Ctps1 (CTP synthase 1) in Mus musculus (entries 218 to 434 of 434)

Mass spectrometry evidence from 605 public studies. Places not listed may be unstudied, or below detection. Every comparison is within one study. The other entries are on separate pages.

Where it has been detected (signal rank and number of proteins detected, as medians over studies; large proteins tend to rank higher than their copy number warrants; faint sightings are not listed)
heart — rank 2100 of 4200 (24 studies, middle half 1400 to 2200)
blood plasma — rank 1600 of 2400 (1 study)
prefrontal cortex — rank 2400 of 5600 (4 studies, 2100 to 3400)
ileum — rank 2500 of 6100 (1 study)
spinal cord — rank 2400 of 5300 (2 studies, 1700 to 3000)
blood basophils — rank 2000 of 3700 (1 study)
paw skin — rank 2800 of 6900 (2 studies, 2500 to 3000)
liver sinusoidal endothelial cells — rank 2700 of 6500 (1 study)
colon epithelial cells — rank 2500 of 5800 (4 studies, 440 to 3500)
aorta — rank 2300 of 4600 (2 studies, 2200 to 2300)
primary hepatocytes — rank 2400 of 4900 (2 studies, 1700 to 3000)
epididymal white adipose tissue — rank 2500 of 5500 (4 studies, 1900 to 4100)
proximal colon — rank 2600 of 5900 (1 study)
dorsal root ganglion — rank 3000 of 7900 (3 studies, 2100 to 3400)
cardiomyocytes — rank 2600 of 5800 (2 studies, 1500 to 3700)
spinal cord macrophages — rank 3200 of 8400 (1 study)
forepaw — rank 2100 of 3500 (1 study)
muscle — rank 2100 of 3500 (1 study)
intestine — rank 3100 of 7600 (3 studies, 1600 to 4500)
kidney tubules — rank 2800 of 6100 (2 studies, 2800 to 2900)
inhibitory forebrain neurons — rank 2200 of 3800 (1 study)
kidney glomerulus — rank 3400 of 8800 (1 study)
cerebral cortex — rank 2900 of 6300 (11 studies, middle half 2300 to 3100)
glomeruli — rank 3600 of 9700 (1 study)
peritoneal mast cells — rank 2500 of 4700 (1 study)
dentate gyrus — rank 2300 of 3800 (2 studies, 1900 to 2700)
cecum — rank 2400 of 4200 (1 study)
intestinal crypts — rank 2400 of 4100 (1 study)
striatum — rank 2800 of 5700 (7 studies, 1600 to 4800)
gonadal white adipocytes — rank 3300 of 7600 (1 study)
microglia — rank 2900 of 6000 (5 studies, 680 to 4600)
osteoclasts — rank 2200 of 3400 (1 study)
neural retina — rank 3000 of 6200 (2 studies, 2400 to 3600)
induced regulatory T cells — rank 2300 of 3800 (1 study)
cultured hippocampal neurons — rank 2500 of 4400 (1 study)
forearm bone — rank 3100 of 6400 (1 study)
cerebellum — rank 3000 of 6000 (7 studies, 1500 to 3700)
small intestine — rank 3000 of 6000 (2 studies, 2800 to 3200)
retina — rank 3000 of 6100 (5 studies, 1200 to 4000)
mast cells — rank 3100 of 6600 (1 study)
visceral adipose tissue — rank 3600 of 8700 (1 study)
calvaria — rank 2600 of 4600 (1 study)
femur — rank 3100 of 6200 (1 study)
soleus muscle — rank 2700 of 4600 (4 studies, 800 to 2900)
pelvis — rank 3100 of 6100 (1 study)
liver — rank 3200 of 6300 (26 studies, middle half 2800 to 3900)
subcutaneous adipose tissue — rank 3800 of 8700 (1 study)
macrophages — rank 3100 of 5500 (2 studies, 3000 to 3100)
marginal zone B cells — rank 2900 of 4900 (1 study)
splenic marginal zone B cells — rank 2900 of 4900 (1 study)
subcutaneous white adipose tissue — rank 3300 of 6100 (3 studies, 2600 to 4100)
brain endothelial cells — rank 3100 of 5500 (3 studies, 1300 to 3400)
peritoneal exudate cells — rank 3000 of 4700 (1 study)
glomerulus — rank 3900 of 7400 (2 studies, 3200 to 4500)
brown adipose tissue — rank 3600 of 6100 (3 studies, 2700 to 4100)
splenic red pulp macrophages — rank 3800 of 6400 (1 study)
peritoneal macrophages — rank 4100 of 6800 (1 study)
colon epithelium (Mus musculus with Citrobacter rodentium) — rank 4100 of 6300 (1 study)
adipose tissue — rank 4400 of 6500 (1 study)
forebrain — rank 4900 of 7600 (1 study)

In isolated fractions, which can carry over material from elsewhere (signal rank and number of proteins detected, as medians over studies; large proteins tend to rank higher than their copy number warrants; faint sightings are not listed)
GT1-7 cells, mitochondria — rank 63 of 3400 (1 study)
MH-S cells, extracellular vesicles — rank 280 of 4300 (1 study)
small intestinal epithelial cells, cytosol — rank 370 of 4900 (1 study)
primary myoblasts, cytoplasm — rank 350 of 3800 (1 study)
embryonic fibroblasts, cytoplasm — rank 340 of 2000 (1 study)
embryonic stem cells, cytosol — rank 440 of 3300 (1 study)
SCLC cells, extracellular vesicles — rank 370 of 2300 (1 study)
E0771 LM2 cells, plasma membrane — rank 480 of 3300 (1 study)
mesothelial cells, cytosol — rank 580 of 4200 (1 study)
bone marrow neutrophils, neutrophil extracellular traps (Mus musculus with SFTS virus) — rank 590 of 4200 (1 study)
T-cell blasts, T-cell immunological synaptosomes — rank 530 of 3300 (1 study)
lung, extracellular vesicles — rank 580 of 3600 (1 study)
embryonic fibroblasts, membranes — rank 600 of 3700 (1 study)
C2C12 cells, cytoplasm — rank 840 of 6900 (1 study)
brain endothelial cells, extracellular vesicles — rank 730 of 4900 (1 study)
embryonic stem cells, nucleus — rank 700 of 4200 (1 study)
stem cells, chromatin — rank 720 of 4300 (1 study)
GT1-7 cells, light organelle pellet — rank 660 of 3500 (1 study)
bone marrow neutrophils, neutrophil extracellular traps — rank 780 of 4600 (1 study)
hepatic stellate cells, cytosol — rank 660 of 3100 (1 study)
bone marrow, cytoplasm — rank 1200 of 7300 (1 study)
iKras PDAC cells, OOPS organic phase — rank 730 of 2600 (1 study)
heart left ventricle, soluble fraction — rank 1100 of 5500 (1 study)
astrocytes, culture medium — rank 840 of 3400 (1 study)
T-cell blasts, exosomes — rank 890 of 3100 (1 study)
embryonic stem cells, mitotic chromosomes — rank 930 of 3100 (1 study)
hippocampus, cytosol — rank 1700 of 7800 (1 study)
cortical neuron neurites, neurites — rank 1300 of 4500 (1 study)
cerebral cortex, cytosol — rank 1800 of 8200 (1 study)
bone marrow, membranes — rank 2200 of 8900 (1 study)
lung, nuclear extract — rank 2200 of 7400 (1 study)

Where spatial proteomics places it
actin-binding proteins — cortical neurons, primary neurons
cytosol — E14TG2a cells
cytoplasm — liver

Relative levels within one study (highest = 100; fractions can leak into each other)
8-cell embryo 100, 4-cell embryo 91, 2-cell embryo 77, morula 75, down to blastocyst 36
brain 100, kidney 84, liver 49
thymus 100, spleen 16, kidney 3
4-cell embryo 100, late 2-cell embryo 91, 8-cell embryo 82, morula 74, down to blastocyst 33
BV-2 cells 100, cultured microglia 56, microglia 6
brain 100, kidney 90, liver 53
spleen 100, bone marrow 99, lung 86, brain 67, down to liver 29
fractions of neural stem cells: cytosol 100, whole 51, nucleus 6
fractions of 4T1 cells: large extracellular vesicles 100, small extracellular vesicles 86, blebbisomes 60, 2800 g pellet 56, down to motile vesicles 8

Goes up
Lactobacillus reuteri lysate vs untreated, day 2 of differentiation [3T3-L1 adipocytes differentiated in culture]: 1.6x (n=4)
LPS + IL-4 stimulation vs naive [primary B cells from mouse lymph nodes, activated in culture]: 4.7x (n=3)
activated vs naive [primary B cells from mouse lymph nodes]: 4.4x (n=3)
LPS and IL-4 (24 h) vs naive [CD19+ B cells sorted from lymph nodes of adult C57BL/6 mice]: 3.5x (n=3)
TLR9 ligand added vs none, in wild-type B cells stimulated with anti-IgM and anti-CD40 [splenic CD23+ B cells from mice, purified and stimulated in vitro]: 1.5x (n=4)
TLR9 ligand added vs none, in Rock1 knockout B cells stimulated with anti-IgM and anti-CD40 [splenic CD23+ B cells from mice, purified and stimulated in vitro]: 1.5x (n=4)
anti-CD40 (40 h) vs naive [B cells purified from lymph nodes of adult C57BL/6 mice]: 1.9x (n=3)
anti-CD40 + IL-4 (40 h) vs naive [B cells purified from lymph nodes of adult C57BL/6 mice]: 3.6x (n=3)
anti-IgM (40 h) vs naive [B cells purified from lymph nodes of adult C57BL/6 mice]: 4.9x (n=3)
anti-IgM + anti-CD40 (40 h) vs naive [B cells purified from lymph nodes of adult C57BL/6 mice]: 5.7x (n=3); this study has 2 more such comparisons
FOXO inhibitor vs none, both under mTOR inhibitor for 5 days [single pre-implantation mouse embryos]: 1.5x (n=4)
high-fat diet vs normal chow diet [interscapular brown adipose tissue of mice]: 1.4x (n=4)
sorafenib vs DMSO [C2C12 mouse myotubes]: 1.5x (n=3)
CD3/CD28 stimulation for 48 h vs not stimulated, Foxk1 knockout [CD8+ T cells from wild-type mice]: 2.5x (n=4)
DSS colitis vs untreated [FFPE colon tissue of mice]: 2.3x (n=3)
DSS colitis day 10 vs healthy [decellularized extracellular matrix of colon from mice]: 1.6x (n=5)
Atg16l1 knockout (tamoxifen) vs wild type (ethanol) [primary cortico-hippocampal neurons from Atg16l1flox:CAG-CreTmx mice cultured in vitro]: 2.6x (n=3)
day 3 vs day 0 of reprogramming, CYLD-deficient [mouse embryonic fibroblasts and early iPSC colonies during reprogramming with Yamanaka factors]: 1.5x (n=3)
48 h of epiblast-like cell induction vs untreated [mouse embryonic stem cells (E14TG2a) differentiated towards epiblast-like cells]: 1.9x (n=4)
72 h of epiblast-like cell induction vs untreated [mouse embryonic stem cells (E14TG2a) differentiated towards epiblast-like cells]: 1.8x (n=4)
epiblast-like stem cells (72 h) vs 2iL ground state [mouse E14Tg2a embryonic stem cells]: 1.7x (n=3)
2iL to serum/LIF for 3 days vs 2iL [mouse E14Tg2a embryonic stem cells]: 1.5x (n=3)
epiblast-like cells (48 h differentiation) vs naive embryonic stem cells, both wild type [epiblast-like cells differentiated for 48 h from mouse J1 embryonic stem cells vs naive mouse J1 embryonic stem cells cultured in 2i/LIF]: 1.9x (n=3)
Bud23 knockout (Mck-Cre) vs Cre-negative littermate control [hearts of 26-day-old Bud23 fl/fl mice]: 25x (n=3)
heterozygous Chchd10 mutant knock-in vs wild type [heart tissue of mice]: 3.4x (n=4)
cardiac-specific Cox10 knockout vs wild type [heart of young mice]: 2.2x (n=5)
AAV wild-type Rbm20 vs PBS, in wild-type mice [hearts of mice]: 1.4x (n=4)
Rbm20-R636Q homozygous (DCM) vs wild type, both given PBS [hearts of mice]: 1.5x (n=4)
Rbm20 P635L knock-in vs wild type [NP-40 soluble fraction of left ventricles of 14-17 week old mice]: 1.5x (n=6)
Rbm20 R636Q knock-in vs wild type [NP-40 soluble fraction of left ventricles of 14-17 week old mice]: 1.6x (n=6)
wild-type Citrobacter rodentium infection vs uninfected [intestinal epithelial cells isolated from the colon of mice]: 1.4x (n=2)
unilateral ureteral obstruction vs sham operation [kidney of adult mice]: 3.9x (n=5)
ischemia-reperfusion injury vs sham, both on control diet [kidney of male mice]: 2.2x (n=3)
ischemia-reperfusion injury vs sham, both on methionine-deprived diet [kidney of male mice]: 2.2x (n=3)
liver-specific Uox knockout vs control [kidney of mice with hepatocyte-specific Uox deletion and control mice]: 1.5x (n=6)
anti-THSD7A IgG vs control IgG, in wild-type mice [isolated glomeruli of mice]: 1.6x (n=7)
hepatocyte-specific HyD-LIR-Venus expression (Alb-Cre) vs HyD-LIR flox/flox control without Cre [livers of 5-week-old HyD-LIR flox/flox mice]: 7.3x
CCl4 vs olive oil control [liver of male C57BL/6 mice]: 1.7x (n=3)
hepatocyte Tsc1 knockout with RagA GTP vs wild type [livers of adult female mice after 24 h fasting]: 1.4x (n=4)
advanced NASH (fibrotic) vs normal [liver of mice]: 2.1x (n=8)
liver-specific Lonp1 knockout vs wild type [liver of mice]: 2.8x (n=3)
hepatocyte-specific Atg7 knockout vs control [cytoplasmic fraction of livers from 3-month-old C57BL/6 mice]: 24x
hepatocyte Atg7 knockout with p62 S351A vs control [cytoplasmic fraction of livers from 3-month-old C57BL/6 mice]: 14x
Nedd4-2 conditional knockout vs control, both on vehicle food [lungs of adult mice with doxycycline-inducible Nedd4-2 deletion in lung epithelial cells and littermate controls]: 1.9x (n=8)
LPS vs saline control [lung of adult male C57BL/6 mice]: 3x (n=3)
LPS plus insulin vs saline control [lung of adult male C57BL/6 mice]: 2.8x (n=3)
bleomycin-induced fibrosis at day 28 vs healthy day 0 [lung tissue of mice]: 1.6x (n=4)
bleomycin (21 days) vs PBS, in wild type [lung of adult C57BL/6J mice]: 1.4x (n=3)
day 21 vs day 7 of osteogenic differentiation [matrix vesicles isolated from extracellular matrix of MC3T3-E1 mouse osteoblast cultures]: 1.4x (n=3)
24 h activation with anti-CD3/CD28 vs resting, young mice [naive CD4+ T cells purified from spleens of mice]: 2.7x (n=3)
cycloheximide vs control [mouse NIH/3T3 fibroblasts]: 2x (n=4)
24 h 2D culture of primary hepatocytes vs whole liver [primary hepatocytes isolated from liver of adult male C57BL/6NTac mice and 2D-cultured vs liver of adult male C57BL/6NTac mice]: quantified only in Cultured 24 h (n=8)
treated vs untreated [proximal colon of mice]: 1.9x (n=8)
high-fat diet vs control diet [visceral white adipose tissue of adult male C57BL/6 mice]: 1.8x (n=6)
high-fat diet in low responders vs control diet [visceral white adipose tissue of adult male C57BL/6 mice]: 1.6x (n=6)

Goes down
trametinib plus nintedanib (7 days) vs untreated [secreted proteins in concentrated culture supernatant of mouse 9091 pancreatic cancer cells]: 1.5x (n=3)
Myc knockout vs control [splenic follicular B cells from mice, sorted and activated in culture with anti-IgM and IL-4 for 24 h]: 1.6x (n=3)
voluntary wheel running vs sedentary, male mice at ZT4 [biceps femoris muscle of young mice]: 1.5x (n=3)
blastocyst vs full-grown oocyte [blastocysts from C57BL/6J female x PWK/PhJ male mice, cultured in vitro from 8-cell embryos vs full-grown oocytes of C57BL/6J female mice]: 3.2x (n=2)
mTOR inhibitor (5 days) vs normal E4.5 [single pre-implantation mouse embryos]: 1.8x (n=4)
4 weeks vs 1 week of age [brain of C57BL/6J mice]: 2.3x (n=9)
C. rodentium-attached vs non-attached cells, CRM12 infection at 6 dpi [EpCAM+ colonic epithelial cells sorted from distal colon of C57BL/6 mice]: 1.3x (n=3)
CYLD-deficient vs wild-type, day 3 of reprogramming [mouse embryonic fibroblasts and early iPSC colonies during reprogramming with Yamanaka factors]: 1.6x (n=3)
CYLD-deficient vs wild-type, day 4 of reprogramming [mouse embryonic fibroblasts and early iPSC colonies during reprogramming with Yamanaka factors]: 1.7x (n=3)
differentiated enterocyte-like state (Wnt inhibition with IWP-2) vs crypt-like state (Wnt stimulation with CHIR99021) [mini-gut organoids grown from mouse Lgr5+ intestinal stem cells in Matrigel]: 1.8x (n=3)
differentiated (Wnt inhibition, IWP-2) vs crypt-like (Wnt stimulation, CHIR99021) [mini-gut organoids grown in Matrigel from mouse Lgr5+ intestinal stem cells]: 1.8x (n=3)
NPLC0393 vs no NPLC0393, both with CCl4 [liver of male C57BL/6 mice]: 1.6x (n=3)
4 weeks vs 1 week of age [liver of C57BL/6J mice]: 1.5x (n=10)
p62 T352A knock-in vs p62 wild type, both with hepatocyte Atg7 knockout [cytoplasmic fraction of livers from 3-month-old C57BL/6 mice]: 7.5x
pirfenidone vs vehicle in Nedd4-2 conditional knockout mice [lungs of adult mice with doxycycline-inducible Nedd4-2 deletion in lung epithelial cells and littermate controls]: 1.8x (n=8)
450 mOsm/l medium vs 350 mOsm/l control, both at 37 °C [quiescent primary lung fibroblasts from mice, grown to confluence in culture]: 1.3x (n=2)
E15.5 vs E14 [neocortex lysate of CD-1 mice]: 1.7x (n=3)
imiquimod with vehicle gel vs vehicle gel only [back skin of adult mice]: 2.4x (n=6)
zygotene vs leptotene spermatocytes [sorted male germ cells from mouse testis]: 1.6x (n=3)

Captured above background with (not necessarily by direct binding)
Twinkle-APEX2 vs empty vector [APEX2 proximity-labelling streptavidin pull-downs from mouse C2C12 myoblasts]: quantified only in Twinkle-APEX2 (n=3)
FAM134B1/FAM134B2 complex pull-down vs uninduced control [BiCAP GFP-trap pull-downs of FAM134B1-Venus fragment complexes from C2C12 myotubes]: 2x (n=4)
BirA*-GIT1 proximity labelling vs BirA* alone [streptavidin pull-downs of biotinylated proteins from mouse im-PSC-C2 pancreatic fibroblasts]: 2.4x (n=3)
HA-FLAG-CCNF pull-down vs HA-FLAG-TBC1D7 pull-down [anti-HA pull-downs from mouse N2a cells stably expressing HA-FLAG-tagged proteins]: 6.7x (n=3)
3XFLAG-TAZ pull-down vs 3XFLAG-Ruby pull-down [anti-FLAG pull-downs from conditionally immortalized mouse podocytes (hsMPs) expressing 3XFLAG-tagged protein]: quantified only in TAZ bait (n=5)

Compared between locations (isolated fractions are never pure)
MoVes vs small EVs [extracellular vesicles from mouse 4T1 breast cancer cells]: 10x lower (n=3)
MoVes vs large EVs [extracellular vesicles from mouse 4T1 breast cancer cells]: 15x lower (n=3)
brain capillary fraction vs whole brain lysate [Mus musculus]: 4.2x lower (n=4)
kidney vs liver, ZT10 [Mus musculus nuclear extract]: 2.3x higher (n=3)
liver vs brain [Mus musculus]: 2x lower (n=2)
liver vs brain [Mus musculus]: 1.9x lower (n=2)
lung vs liver, ZT7 [Mus musculus nuclear extract]: 4x higher (n=3)
nucleus vs whole cell input [mouse neural stem cells]: 8.6x lower (n=4)
nucleus vs cytosol [mouse neural stem cells]: 17x lower (n=4)
TIS vs parental cell lysate [Mus musculus T-cell blasts]: 2.9x higher (n=3)
exosomes vs parental cell lysate [Mus musculus T-cell blasts]: 1.7x higher (n=3)
TIS vs parental cell lysate [Mus musculus T-cell blasts]: 2.9x lower (n=3)
exosomes vs parental cell lysate [Mus musculus T-cell blasts]: 2x lower (n=3)
thymus vs spleen [Mus musculus]: 5.2x higher (n=3)

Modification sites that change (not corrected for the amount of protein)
S210 phosphorylation (P70698): cisplatin (5 µM, 4 h) vs untreated [mouse embryonic stem cells grown in SILAC medium]: 5.7x higher (n=6)
S562 phosphorylation (P70698): TrkC D240A;D242A knock-in vs wild type [cortex of 4-6 week-old mice]: 1.4x lower (n=4)
S571 phosphorylation (P70698): MEK inhibitor vs DMSO [mouse Ba/F3 pro-B cells expressing JAK2 V617F]: 3.7x higher (n=4)
S571 phosphorylation (P70698): quizartinib (24 h) vs untreated [mouse Ba/F3 cells expressing FLT3-ITD with the insertion in the juxtamembrane domain]: 10x lower (n=4)
S571 phosphorylation (P70698): 72 h of epiblast-like cell induction vs untreated [mouse embryonic stem cells (E14TG2a) differentiated towards epiblast-like cells]: 4.9x higher (n=4)
S574 phosphorylation (P70698): 450 mOsm/l medium vs 350 mOsm/l control, both at 37 °C [quiescent primary lung fibroblasts from mice, grown to confluence in culture]: 1.4x lower (n=2)
S574 phosphorylation (P70698): 32 °C vs 37 °C, both in 350 mOsm/l medium [quiescent primary lung fibroblasts from mice, grown to confluence in culture]: 1.9x higher (n=2)
S575 phosphorylation (P70698): JAK2 V617F vs wild-type JAK2, both untreated [mouse Ba/F3 pro-B cells expressing JAK2]: 1.6x higher (n=4)
S575 phosphorylation (P70698): quizartinib (24 h) vs untreated [mouse Ba/F3 cells expressing FLT3-ITD with the insertion in the juxtamembrane domain]: 4.2x lower (n=4)
S575 phosphorylation (P70698): Slk shRNA knockdown vs control lentivirus [cultured primary cortical neurons from mouse embryos, transduced with lentivirus]: 1.4x lower (n=5)
S575 phosphorylation (P70698): high KCl (56 mM, 5 min) vs low KCl (5.6 mM, 5 min) [cultured hippocampal neurons from mouse embryos (DIV21)]: 1.4x higher (n=4)
S575 phosphorylation (P70698): pilocarpine-induced status epilepticus vs mock treatment, both 4 h after, diazepam given to both [hippocampus of adult male C57BL/6N mice]: 1.4x higher (n=4)
S575 phosphorylation (P70698): long-acting glucagon analogue vs vehicle, chow diet [liver of mice]: 2.5x lower (n=4)
S575 phosphorylation (P70698): 32 °C vs 37 °C, both in 350 mOsm/l medium [quiescent primary lung fibroblasts from mice, grown to confluence in culture]: 1.3x higher (n=2)
S575 phosphorylation (P70698): BVD-523 vs no inhibitor, Erk1 R84S, day 3 [mouse NIH3T3 cell clones stably expressing human Erk1]: 2.2x higher (n=3)
S578 phosphorylation (P70698): JAK2 V617F vs wild-type JAK2, both untreated [mouse Ba/F3 pro-B cells expressing JAK2]: 2.4x higher (n=4)
S587 phosphorylation (P70698): 4OHT induction of cRAF-ErT2 (2 h) vs non-induced, both with DMSO [Erk1-knockout, Erk2-null mouse embryonic stem cells expressing analogue-sensitive Erk2 Q103A and inducible cRAF-ErT2]: 4.3x higher (n=3)
S587 phosphorylation (P70698): 1-NM-PP1 vs DMSO pretreatment, both with 4OHT induction [Erk1-knockout, Erk2-null mouse embryonic stem cells expressing analogue-sensitive Erk2 Q103A and inducible cRAF-ErT2]: 1.7x lower (n=3)
Y473 phosphorylation (P70698): Fgfr2 lacking exon 18 overexpression vs GFP [mouse NMuMG mammary epithelial cells stably expressing the indicated construct]: quantified only in Fgfr2-dE18 (n=4)
Y473 phosphorylation (P70698): Fgfr2 lacking exon 18 vs full-length Fgfr2 [mouse NMuMG mammary epithelial cells stably expressing the indicated construct]: quantified only in Fgfr2-dE18 (n=4)
Y473 phosphorylation (P70698): Fgfr2 lacking exon 18 fused to Bicc1 vs full-length Fgfr2 fused to Bicc1 [mouse NMuMG mammary epithelial cells stably expressing the indicated construct]: 1.9x higher (n=3)